UNC45A – Protein unc-45 homolog A in Homo sapiens (entries 1 to 298 of 896)

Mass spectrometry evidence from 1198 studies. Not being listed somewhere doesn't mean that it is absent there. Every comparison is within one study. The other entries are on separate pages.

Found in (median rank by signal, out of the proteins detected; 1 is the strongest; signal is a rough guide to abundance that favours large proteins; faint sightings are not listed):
- head and neck squamous cell carcinoma tumor — #210 of 9200 (1 study)
- MCF7 and T47D cells — #270 of 7400 (1 study)
- A549-hACE2 cells (Homo sapiens with Severe acute respiratory syndrome coronavirus 2) — #270 of 6700 (1 study)
- A549-hACE2 cells — #270 of 6700 (1 study)
- MDA-MB-231-LM2 cells — #290 of 5600 (1 study)
- KYSE-270 cells — #360 of 8300 (1 study)
- LM2 cells — #350 of 7400 (1 study)
- THP-1 macrophages (Homo sapiens with Vaccinia virus) — #350 of 7200 (1 study)
- NCI-H1568 cells — #380 of 7200 (1 study)
- SNU-C5 cells (Homo sapiens with Escherichia coli) — #430 of 9100 (1 study)
- cultured breast cell line — #400 of 6900 (1 study)
- SNU-C5 cells — #440 of 8000 (1 study)
- mesangial cells — #410 of 6800 (1 study)
- ovarian clear cell carcinoma cells — #400 of 6100 (1 study)
- pleura — #380 of 5500 (1 study)
- JJN-3 cells — #480 of 8400 (1 study)
- OCI-Ly1 cells — #480 of 7900 (1 study)
- embryoid bodies — #500 of 7200 (1 study)
- NALM-6 cells — #530 of 8100 (1 study)
- mammary epithelial and breast cancer cell lines — #390 of 4300 (1 study)
- osteoblasts — #520 of 7100 (1 study)
- RC-K8 cells — #560 of 7800 (1 study)
- organotypic epidermis — #530 of 6700 (1 study)
- kidney tubular epithelial cells — #630 of 9200 (1 study)
- CHME3 cells — #400 of 3800 (1 study)
- endothelial cells — #430 of 4300 (1 study)
- placenta barrier model — #570 of 7000 (1 study)
- NCI-H929 cells — #630 of 8500 (1 study)
- TEX cells — #580 of 6800 (1 study)
- cervical squamous cell carcinoma cells — #600 of 6300 (1 study)
- giant cell tumor of bone cells — #630 of 7000 (1 study)
- TIG-3 cells — #620 of 6700 (1 study)
- urothelial cells — #660 of 7500 (1 study)
- urothelial cells (Homo sapiens with BK polyomavirus) — #660 of 7500 (1 study)
- tumor — #610 of 6200 (1 study)
- fibroblasts (Homo sapiens with human cytomegalovirus) — #650 of 6600 (1 study)
- Ewing sarcoma xenograft tumors (Homo sapiens with Mus musculus) — #600 of 5600 (1 study)
- MCF7-TR cells — #450 of 3100 (1 study)
- GP2d cells — #640 of 6200 (1 study)
- osteosarcoma cells — #690 of 7100 (1 study)
- HFFF-TERT fibroblasts (Homo sapiens with Human betaherpesvirus 5) — #690 of 7000 (2 studies, 560 to 820)
- RERF-LC-KJ cells — #480 of 3300 (1 study)
- 1BR3-hTERT cells — #730 of 7400 (1 study)
- blood platelets — #430 of 2600 (4 studies, 230 to 680)
- MEL202 R625G-DEG cells — #760 of 7900 (1 study)
- LNCaP AI cells — #720 of 6700 (1 study)
- U1 cells (Homo sapiens with Human immunodeficiency virus 1) — #700 of 6400 (1 study)
- 293T cells (Homo sapiens with Severe acute respiratory syndrome coronavirus 2) — #770 of 7600 (1 study)
- U251 cells — #660 of 5400 (3 studies, 630 to 2100)
- renal proximal tubular epithelial cells (Homo sapiens with BK polyomavirus) — #790 of 7500 (1 study)
- renal proximal tubular epithelial cells — #790 of 7500 (1 study)
- SCC13 cells — #610 of 4400 (1 study)
- stem cell-derived cerebral organoids — #700 of 5600 (1 study)
- dermal microvascular endothelial cells — #770 of 6700 (2 studies, 430 to 1100)
- fibroblasts (Homo sapiens with Murine respirovirus) — #810 of 7300 (1 study)
- HaCaT cells (Homo sapiens with Human alphaherpesvirus 1) — #740 of 5800 (1 study)
- tumor pericytes — #740 of 5600 (1 study)
- WM239A cells — #850 of 7200 (1 study)
- U937 cells — #730 of 5400 (6 studies, 370 to 1100)
- HFFF2 cells (Homo sapiens with Human betaherpesvirus 5) — #830 of 6800 (1 study)
- A549 cells (Homo sapiens with Influenza B virus) — #740 of 5300 (1 study)
- platelets — #560 of 3100 (7 studies, 420 to 640)
- KBM-7 cells — #900 of 7500 (1 study)
- brain microvascular endothelial cells — #720 of 4900 (5 studies, 710 to 1600)
- SW1990 cells — #880 of 7000 (1 study)
- Ewing sarcoma cells — #920 of 7300 (1 study)
- H9 embryonic stem cells — #720 of 4600 (1 study)
- LS180 cells — #1100 of 11000 (1 study)
- BT-549 cells — #840 of 5900 (4 studies, 400 to 1200)
- UPMD2 cells — #620 of 3200 (1 study)
- synovial membrane — #920 of 7000 (1 study)
- pancreatic neuroendocrine neoplasm — #920 of 7000 (1 study)
- HEL92.1.7 cells — #850 of 5800 (1 study)
- peripheral blood mononuclear cells — #880 of 6100 (4 studies, 610 to 2500)
- KM12L4a cells — #850 of 5600 (1 study)
- cultured cancer cells — #1000 of 8300 (1 study)
- RKO cells — #830 of 5200 (9 studies, middle half 680 to 1100)
- dermal lymphatic endothelial cells — #780 of 4600 (1 study)
- HFFF-TERT fibroblasts — #950 of 6900 (2 studies, 860 to 1000)
- HFE145 cells — #560 of 2400 (1 study)
- GSC456 glioblastoma stem cells — #970 of 7000 (1 study)
- HFFF-TERT fibroblasts (Homo sapiens with Vaccinia virus) — #970 of 6900 (2 studies, 880 to 1100)
- Mono-Mac-6 cells — #910 of 6000 (1 study)
- luminal progenitor cells — #900 of 5800 (1 study)
- MOLT-4 cells — #880 of 5600 (2 studies, 590 to 1200)
- foreskin fibroblasts — #850 of 5100 (2 studies, 260 to 1400)
- prostate cancer cells — #1000 of 7100 (3 studies, 730 to 2800)
- DAOY cells — #940 of 5900 (2 studies, 600 to 1300)
- MM6 cells — #940 of 5900 (1 study)
- RS4;11 cells — #940 of 5800 (1 study)
- hTERT RPE-1 cells — #1000 of 7100 (3 studies, 430 to 1600)
- HLE-B3 cells — #840 of 4600 (1 study)
- MDA-MB-468 cells — #930 of 5600 (5 studies, 570 to 1700)
- Hs 578T cells — #930 of 5600 (2 studies, 750 to 1100)
- 293T cells — #910 of 5400 (2 studies, 770 to 1000)
- ML-2 cells — #950 of 5800 (1 study)
- OE19 cells — #710 of 3200 (1 study)
- liver sinusoidal endothelial cells — #1100 of 6800 (1 study)
- breast — #980 of 5900 (3 studies, 790 to 2300)
- EOL-1 cells — #990 of 5900 (1 study)
- KM12 cells — #960 of 5500 (2 studies, 950 to 960)
- bone marrow mesenchymal stem cells — #960 of 5500 (2 studies, 450 to 1500)
- colorectal cancer organoids — #880 of 4600 (4 studies, 490 to 2300)
- PL-21 cells — #980 of 5700 (1 study)
- HCT116 cells — #930 of 5100 (34 studies, middle half 720 to 1100)
- MFM223 and MDA-MB-231 cells — #1100 of 6900 (1 study)
- BJ-5ta cells — #1100 of 6400 (1 study)
- cancer cell lines — #1100 of 6900 (2 studies, 770 to 1500)
- Burkitt lymphoma tumor — #940 of 4900 (1 study)
- iPSC-derived cardioids — #920 of 4600 (1 study)
- mesenchymal stem cells — #1100 of 6300 (3 studies, 860 to 1600)
- RPMI-8226 cells — #1100 of 6200 (2 studies, 1000 to 1100)
- SiHa cells (Homo sapiens with Human papillomavirus type 16) — #860 of 3900 (1 study)
- Ishikawa cells — #1000 of 5400 (2 studies, 440 to 1600)
- A673 cells — #1100 of 5900 (2 studies, 960 to 1200)
- OCI-AML5 cells — #1100 of 5900 (1 study)
- bladder cancer cell lines — #970 of 4900 (1 study)
- proximal tubular epithelial cells — #1100 of 6400 (1 study)
- urothelial tumoroids — #880 of 3800 (1 study)
- RPE1 cells — #880 of 3800 (4 studies, 700 to 1500)
- Kasumi-1 cells — #950 of 4500 (3 studies, 390 to 960)
- retinal pigment epithelium — #1200 of 7100 (1 study)
- EA.hy926 cells — #1300 of 7900 (2 studies, 1100 to 1400)
- HBEC3-KT cells — #970 of 4600 (1 study)
- A549-ACE2 cells — #1100 of 5700 (3 studies, 790 to 1700)
- HFFF2 cells — #1200 of 6700 (1 study)
- BT-20 cells — #1100 of 6000 (2 studies, 690 to 1500)
- pancreatic duct-like organoids — #1000 of 5200 (2 studies, 880 to 1200)
- dermal fibroblasts — #1100 of 5700 (9 studies, middle half 970 to 2000)
- 1321N1 cells — #1500 of 11000 (1 study)
- SKOV3-IP1 cells — #1200 of 6300 (1 study)
- kidney cortex — #1100 of 6200 (1 study)
- carotid atherosclerotic plaque — #970 of 4400 (1 study)
- OECM-1 cells — #1200 of 6700 (1 study)
- A549-ACE2 cells (Homo sapiens with Severe acute respiratory syndrome coronavirus 2) — #1100 of 5700 (3 studies, 810 to 1800)
- H1299 cells — #1300 of 7300 (3 studies, 970 to 2100)
- bone marrow stromal stem cells — #890 of 3700 (1 study)
- Panc 10.05 cells — #1100 of 5500 (1 study)
- MCF-7 cells — #980 of 4400 (34 studies, middle half 540 to 1300)
- low-grade serous ovarian cancer cells — #860 of 3400 (1 study)
- HaCaT cells — #1000 of 4900 (6 studies, 780 to 1200)
- iPSC-derived neural cells — #1300 of 8300 (1 study)
- SKM-1 cells — #1100 of 6000 (1 study)
- A549 cells (Homo sapiens with Human adenovirus C serotype 5) — #1100 of 5600 (1 study)
- VM-Cub-1 cells — #730 of 2400 (1 study)
- T47D cells — #980 of 4300 (8 studies, middle half 710 to 1300)
- pancreatic stellate cells — #980 of 4200 (1 study)
- MNT-1 cells — #1100 of 5800 (2 studies, 780 to 1500)
- H4 neuroglioma cells — #880 of 3500 (1 study)
- trophoblast stem cells — #1100 of 5200 (2 studies, 980 to 1200)
- limbal epithelial stem cells — #960 of 4100 (1 study)
- intestinal epithelial cell monolayers — #1100 of 5500 (1 study)
- LNCaP cells — #1100 of 5000 (8 studies, middle half 990 to 1300)
- KG-1a cells — #1200 of 6000 (1 study)
- melanoma — #1300 of 7300 (3 studies, 900 to 2200)
- epidermis of skin equivalent — #920 of 3700 (1 study)
- HUVEC-CS cells — #1200 of 5900 (1 study)
- UPMM2 cells — #840 of 3000 (1 study)
- N/TERT keratinocytes — #1100 of 4700 (1 study)
- KM12C cells — #1300 of 6800 (1 study)
- A549 cells — #1200 of 6200 (28 studies, middle half 940 to 1500)
- kidney tubulointerstitium — #1300 of 6800 (1 study)
- NCI-H838 cells — #860 of 3100 (1 study)
- pancreatic tumor — #1300 of 7600 (3 studies, 1200 to 1900)
- SK-MEL-28 cells — #1300 of 7000 (2 studies, 840 to 1700)
- COR-L24 cells — #1400 of 8500 (1 study)
- PNT1A cells — #1100 of 5300 (1 study)
- A-498 cells — #1100 of 5300 (2 studies, 950 to 1300)
- gastric cancer cell lines — #1400 of 7500 (1 study)
- glioblastoma cells — #1300 of 6800 (4 studies, 480 to 2100)
- SK-BR-3 cells — #1200 of 5600 (3 studies, 440 to 1900)
- HEK293 Flp-In cells — #1400 of 8400 (1 study)
- U-87 MG cells — #1100 of 5200 (4 studies, 730 to 1400)
- epidermis — #750 of 2300 (3 studies, 660 to 1100)
- CD34+ hematopoietic stem/progenitor cells — #1300 of 7000 (1 study)
- enteroids — #1300 of 6300 (1 study)
- HCCLM3 cells — #1200 of 5800 (1 study)
- QBI-293 cells — #1300 of 7000 (1 study)
- A549 cells (Homo sapiens with Influenza A virus) — #1300 of 7100 (4 studies, 720 to 2300)
- SU.86.86 cells — #1400 of 7900 (1 study)
- SCaBER cells — #1200 of 5400 (1 study)
- A1847 cells — #1100 of 4400 (1 study)
- TT cells — #1500 of 8100 (1 study)
- K029A cells — #1300 of 6600 (1 study)
- OCI-AML3 cells — #1100 of 4300 (3 studies, 1000 to 1700)
- MM.1S cells — #1200 of 5600 (8 studies, middle half 850 to 1600)
- HT-29 cells — #1400 of 7100 (6 studies, 250 to 1900)
- A549 cells (Homo sapiens with Severe acute respiratory syndrome coronavirus 2) — #1000 of 4100 (4 studies, 900 to 1200)
- D283 Med cells — #1600 of 9600 (1 study)
- EGI-1 cells — #1300 of 5800 (1 study)
- skin organoid epidermis — #1400 of 7100 (1 study)
- BT-474 cells — #1300 of 5800 (4 studies, 480 to 1800)
- colon organoids — #960 of 3300 (3 studies, 920 to 2000)
- cancer-associated fibroblasts — #1400 of 6700 (2 studies, 700 to 2000)
- Huh7 xenograft tumor (Homo sapiens with Mus musculus) — #1100 of 4400 (1 study)
- CD4+ T cells — #1500 of 7700 (3 studies, 1200 to 3500)
- C-28/I2 cells — #1000 of 3800 (1 study)
- KMS-34 cells — #1100 of 4700 (1 study)
- trophectoderm-like cells — #1600 of 8600 (1 study)
- HEK293T cells — #1200 of 5100 (48 studies, middle half 940 to 1500)
- pancreatic islets — #1300 of 5800 (2 studies, 680 to 1900)
- MKN45 cells — #850 of 2400 (1 study)
- T-REx-293 cells — #1500 of 7100 (2 studies, 1300 to 1600)
- DU145 cells — #1400 of 6200 (2 studies, 1300 to 1500)
- internal thoracic artery endothelial cells — #960 of 3000 (1 study)
- HMC3 cells — #1600 of 8100 (2 studies, 1100 to 2000)
- H441 cells — #1500 of 7700 (2 studies, 1300 to 1700)
- LS174T cells — #1200 of 4700 (2 studies, 1100 to 1300)
- glioblastoma tumor — #990 of 3100 (1 study)
- glioma stem cells — #1500 of 7000 (3 studies, 720 to 1700)
- pancreatic β-like cell spheroids — #860 of 2400 (1 study)
- Huh1 cells — #1400 of 5900 (2 studies, 900 to 1800)
- UPMM3 cells — #1000 of 3200 (1 study)
- patient-derived tumoroids — #1400 of 6600 (1 study)
- SET-2 cells — #1400 of 5900 (1 study)
- brain endothelial cells — #1600 of 8500 (1 study)
- fibroblasts — #1500 of 6800 (5 studies, 850 to 2200)
- SD-1 cells — #1300 of 5700 (1 study)
- SUM159PT cells — #1300 of 5600 (5 studies, 580 to 2200)
- lymphoma cell lines — #1700 of 9100 (1 study)
- OVCAR-8 cells — #1400 of 6000 (3 studies, 700 to 1400)
- Huh7 cells (Homo sapiens with SARS coronavirus) — #1500 of 6500 (1 study)
- HFFF-TERT fibroblasts (Homo sapiens with human cytomegalovirus) — #1400 of 5800 (1 study)
- SK-N-SH cells (Homo sapiens with Severe acute respiratory syndrome coronavirus 2) — #1200 of 4600 (1 study)
- U2OS cells — #1300 of 5400 (17 studies, middle half 1100 to 1800)
- cholangiocytes — #1600 of 7500 (1 study)
- NB1 cells — #1700 of 8300 (2 studies, 1100 to 2200)
- ARPE-19 cells — #1500 of 6600 (2 studies, 800 to 2200)
- NCI-H2030 cells — #1400 of 5600 (2 studies, 970 to 1800)
- UT-7 cells — #1400 of 5900 (1 study)
- T24 cells — #1200 of 4400 (4 studies, 520 to 1500)
- B cells — #1300 of 4900 (2 studies, 700 to 1800)
- HL-60 cells — #1300 of 4800 (4 studies, 640 to 2300)
- thoracic aorta — #1500 of 6800 (1 study)
- HPNE cells — #1300 of 4900 (1 study)
- keratinocytes — #1200 of 4100 (6 studies, 460 to 1800)
- HAP1 cells — #1500 of 7000 (12 studies, middle half 1300 to 2100)
- Flp-In 293 cells — #1600 of 7700 (1 study)
- Expi293F cells — #1100 of 3400 (1 study)
- Panc-1 cells — #1400 of 5600 (8 studies, middle half 1200 to 1800)
- Flp-In T-REx 293 cells — #1700 of 8300 (1 study)
- VCaP cells — #1500 of 6300 (2 studies, 980 to 2000)
- Huh7 cells — #1600 of 7300 (10 studies, middle half 1400 to 2400)
- iPSC-derived astrocytes (Homo sapiens with JC polyomavirus) — #1600 of 7600 (1 study)
- SH-SY5Y cells — #1600 of 7500 (13 studies, middle half 1100 to 2100)
- HEK293A cells — #1200 of 4400 (1 study)
- lentoid bodies — #1700 of 8700 (1 study)
- dental pulp stem cells — #1200 of 4400 (1 study)
- HEK293 cells — #1400 of 5500 (51 studies, middle half 1100 to 1600)
- granulosa cells — #1300 of 4600 (3 studies, 230 to 1900)
- HMy2.C1R cells — #1700 of 7700 (1 study)
- Tig120 fibroblasts — #1100 of 3500 (1 study)
- RMG-1 cells — #950 of 2500 (1 study)
- NCI-H1975 cells — #1400 of 5500 (2 studies, 1100 to 1700)
- THP-1 cells (Homo sapiens with Semliki Forest virus) — #1300 of 4900 (1 study)
- iPSC-derived midbrain progenitor cells — #1500 of 6700 (1 study)
- KM12SM cells — #1600 of 6700 (1 study)
- RT-112 cells — #960 of 2600 (2 studies, 760 to 1200)
- LM3 cells — #1400 of 5300 (1 study)
- Huh7 cells (Homo sapiens with Severe acute respiratory syndrome coronavirus 2) — #1500 of 5900 (2 studies, 1400 to 1500)
- lung endothelial cells — #1800 of 8500 (1 study)
- Calu-3 cells (Homo sapiens with Severe acute respiratory syndrome coronavirus 2) — #1600 of 7400 (4 studies, 760 to 2100)
- iPSC-derived cardiac cells — #1600 of 6800 (1 study)
- ovarian carcinoma — #1300 of 4400 (1 study)
- SK-MEL-147 cells — #1700 of 8000 (1 study)
- WPMY-1 cells — #1100 of 3100 (1 study)
- AGS cells — #1400 of 5300 (3 studies, 1100 to 1500)
- MOLM-13 cells — #1500 of 5800 (3 studies, 1100 to 1600)
- CaOV3 cells — #1400 of 5000 (1 study)
- A375 cells — #1500 of 6000 (13 studies, middle half 1000 to 1900)
- KARPAS-45 cells — #1100 of 3400 (1 study)
- urothelial tumor cells — #1200 of 3700 (1 study)
- WaGa cells (Homo sapiens with Merkel cell polyomavirus) — #1200 of 4200 (1 study)
- kidney endothelial cells — #1800 of 8500 (1 study)
- breast tumor — #1200 of 4100 (7 studies, 940 to 2100)
- umbilical vein endothelial cells — #1500 of 5900 (3 studies, 1300 to 1900)
- MDA-MB-231 cells — #1300 of 4700 (35 studies, middle half 920 to 1800)
- aortic endothelial cells — #1500 of 6100 (2 studies, 1400 to 1600)
- naive pluripotent stem cells — #1300 of 4300 (1 study)
- SIG-M5 cells — #1500 of 5800 (1 study)
- kidney tubules — #1400 of 5000 (1 study)
- CD8+ T cells — #1100 of 2900 (1 study)
- blood outgrowth endothelial cells — #1800 of 8300 (1 study)
- iPSC-derived astrocytes — #1600 of 6900 (3 studies, 1500 to 2200)
- meibomian gland carcinoma cells — #1200 of 3800 (1 study)
- valve interstitial cells — #1700 of 7600 (1 study)
- skin dermal-epidermal junction — #600 of 920 (1 study)
- OE33 cells — #1300 of 4600 (2 studies, 1200 to 1500)
- MRC-5 cells — #1200 of 3500 (1 study)
- KG-1 cells — #1500 of 6000 (1 study)
- K562 cells — #1500 of 6000 (22 studies, middle half 920 to 1900)
- H226 cells — #1100 of 3100 (1 study)
- MV4-11 cells — #1600 of 6300 (6 studies, 1300 to 2300)
- skin tumor — #1600 of 6500 (1 study)
- prostate tumor orthograft (Homo sapiens with Mus musculus) — #1100 of 3000 (1 study)
- HUVEC — #1600 of 6300 (6 studies, 990 to 1900)
- Ramos cells — #1500 of 5500 (4 studies, 930 to 2600)
- SCC61 cells — #1100 of 3300 (1 study)